Homo sapiens PIDD1, p53-induced death domain-containing protein 1

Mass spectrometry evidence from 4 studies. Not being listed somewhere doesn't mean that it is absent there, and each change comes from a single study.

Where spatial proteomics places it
  cytosol | NCI-H727 cells

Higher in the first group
  human HCT116 cells with auxin-inducible degron-tagged UPF1 | auxin-induced UPF1 depletion (6 h) vs DMSO | 2-fold (n=4)
  human HCT116 cells with auxin-inducible degron-tagged UPF1 | auxin-induced UPF1 depletion (12 h) vs DMSO | 3.9-fold (n=3)
  human HCT116 cells with auxin-inducible degron-tagged UPF1 | auxin-induced UPF1 depletion (15 h) vs DMSO | 5.6-fold (n=5)
  human HCT116 cells with auxin-inducible degron-tagged UPF1 | auxin-induced UPF1 depletion (18 h) vs DMSO | 4.1-fold (n=5)
  human HCT116 cells with auxin-inducible degron-tagged UPF1 | auxin-induced UPF1 depletion (24 h) vs DMSO | 5.6-fold (n=4)

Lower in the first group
  human PC3 cells | compound T (48 h) vs DMSO | 1.9-fold (n=3)

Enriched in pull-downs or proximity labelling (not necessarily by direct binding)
  anti-FLAG pull-downs from human HEK293T cells | FLAG-USP19 pull-down vs FLAG-MXRA8 pull-down | 2.6-fold (n=4)